## Fam213a – Redox-regulatory protein FAM213A, Mus musculus

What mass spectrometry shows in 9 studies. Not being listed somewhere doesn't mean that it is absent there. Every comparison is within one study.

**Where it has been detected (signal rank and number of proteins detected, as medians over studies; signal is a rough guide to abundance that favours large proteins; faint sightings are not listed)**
- Hepa 1-6 cells [rank 700 of 4500 (1 study)]
- kidney (Mus musculus with Mouse kidney parvovirus) [rank 800 of 2100 (1 study)]
- cortical astrocytes [rank 1600 of 6500 (1 study)]
- muscle [rank 1600 of 3500 (1 study)]
- lens fiber cells [rank 1600 of 2300 (1 study)]
- MH22a cells [rank 3000 of 6300 (1 study)]
- NSC-34 cells [rank 3900 of 6300 (1 study)]
- N9 microglia [rank 4200 of 6300 (1 study)]

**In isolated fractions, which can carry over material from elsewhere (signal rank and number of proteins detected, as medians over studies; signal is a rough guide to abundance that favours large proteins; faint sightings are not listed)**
- hippocampus, autophagic vesicles [rank 180 of 1800 (1 study)]
- pancreas, extracellular matrix-enriched fraction [rank 360 of 1200 (1 study)]

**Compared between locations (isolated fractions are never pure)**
- liver vs brain, in Mus musculus: 1.4-fold lower (n=2)